Title: PE O-36:5

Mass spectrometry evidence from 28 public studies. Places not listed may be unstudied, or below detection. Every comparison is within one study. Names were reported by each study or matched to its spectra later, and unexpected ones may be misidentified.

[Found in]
blood plasma (Homo sapiens); 5 studies
blood plasma (Mus musculus); 3 studies
liver (Mus musculus); 3 studies
blood serum (Mus musculus); 3 studies
brain (Mus musculus); 2 studies
skeletal muscle (Mus musculus); 2 studies
heart (Mus musculus); 2 studies
K562 cells (Homo sapiens); 1 study
liver (Homo sapiens); 1 study
hepatocytes (Homo sapiens); 1 study
HCT116 cells (Homo sapiens); 1 study
brain organoids (Homo sapiens); 1 study
HEK293T cells (Homo sapiens); 1 study
blood serum (Homo sapiens); 1 study
HT-1080 cells (Homo sapiens); 1 study
ear skin (Mus musculus); 1 study
eye (Mus musculus); 1 study
kidney (Mus musculus); 1 study
small intestine (Mus musculus); 1 study
testis (Mus musculus); 1 study
epididymal adipose tissue (Mus musculus); 1 study
cerebral cortex (Mus musculus); 1 study
blood serum (Mus musculus with Toxoplasma gondii); 1 study
spinal cord (Mus musculus); 1 study
heart ventricle (Mus musculus); 1 study
mPDAC1 cells (Mus musculus); 1 study
pancreatic cancer cells (Mus musculus); 1 study

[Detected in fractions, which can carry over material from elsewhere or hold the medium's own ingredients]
skeletal muscle, mitochondria (Homo sapiens); 1 study
skeletal muscle, mitochondria (Mus musculus); 1 study
kidney cortex, mitochondria (Rattus norvegicus); 1 study

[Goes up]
alkylglycerol diet vs standard chow, in dilated cardiomyopathy — blood plasma of 26-week-old female mice — 6.5× (n=7)
alkylglycerol diet vs standard chow, in non-transgenic mice — blood plasma of 26-week-old female mice — 6.2× (n=11)
alkylglycerol diet vs standard chow, in dilated cardiomyopathy — blood plasma of 26-week-old male mice — 4.9× (n=8)
Fads2 knockout vs wild type — brain of 8-10 week old male C57BL/6J mice — 2.4× (n=3)
alkylglycerol diet vs standard chow, in dilated cardiomyopathy — ventricles of 26-week-old female mice — 3.2× (n=7)
alkylglycerol diet vs standard chow, in non-transgenic mice — ventricles of 26-week-old female mice — 5.1× (n=11)
alkylglycerol diet vs standard chow, in dilated cardiomyopathy — ventricles of 26-week-old male mice — 2.6× (n=8)
alkylglycerol diet vs standard chow, in non-transgenic mice — ventricles of 26-week-old male mice — 3.8× (n=7)
lipid-depleted vs lipid-replete serum, in RPMI — KrasG12D; Trp53-null mouse pancreatic ductal adenocarcinoma cells (mPDAC1) cultured in RPMI-1640 — 3.7× (n=3)
lipid-depleted vs lipid-replete serum, in TIFM — KrasG12D; Trp53-null mouse pancreatic ductal adenocarcinoma cells (mPDAC1) cultured in TIFM — 2.4× (n=3)